# Arabidopsis thaliana At1g80640, Probable receptor-like protein kinase At1g80640

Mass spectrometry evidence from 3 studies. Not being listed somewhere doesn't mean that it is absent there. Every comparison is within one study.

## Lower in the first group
• nitrogen starvation vs control with nitrogen, in atg7 knockout, in Arabidopsis thaliana plants: 5.2x (n=4)
• nitrogen starvation vs control with nitrogen, in atg8 nine-gene mutant, in Arabidopsis thaliana plants: 7x (n=4)

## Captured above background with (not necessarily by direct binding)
• CASP1-TurboID vs cytosolic TurboID, in streptavidin pull-downs from roots of Arabidopsis thaliana seedlings fed biotin: quantified only in CASP1-TurboID (n=3)
• TurboID-ROP6 pull-down vs TurboID-YFP alone, both mock-treated, in streptavidin pull-downs from 7-day-old Arabidopsis thaliana seedlings expressing TurboID-Venus-ROP6 vs streptavidin pull-downs from 7-day-old Arabidopsis thaliana seedlings expressing TurboID-YFP: quantified only in ROP6 mock (n=3)